**Bos taurus COMMD1, COMM domain-containing protein 1**

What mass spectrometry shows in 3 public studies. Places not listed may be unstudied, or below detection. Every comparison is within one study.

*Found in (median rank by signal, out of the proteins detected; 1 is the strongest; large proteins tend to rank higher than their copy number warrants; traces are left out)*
kidney [#2400 of 5200 (1 study)]
submandibular gland [#1900 of 3100 (1 study)]
testis [#2900 of 4400 (1 study)]